Title: Staphylococcus aureus SAUSA300_1938 – Phi77 ORF006-like protein, putative capsid protein [A0A0H2XEL4]

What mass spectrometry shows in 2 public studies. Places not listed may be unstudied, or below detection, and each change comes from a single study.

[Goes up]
6 µM L15 (5 h) vs DMSO, in Staphylococcus aureus USA300 Lac (JE2) cells: 9.2x (n=4)

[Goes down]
16 h vs 3 h of growth, in cells of Staphylococcus aureus USA300 LAC grown in TSB: 1.8x (n=4)
6 h vs 3 h of growth, in secreted proteins from Staphylococcus aureus USA300 LAC cultures grown in TSB: 1.6x (n=4)
16 h vs 3 h of growth, in secreted proteins from Staphylococcus aureus USA300 LAC cultures grown in TSB: 8.8x (n=4)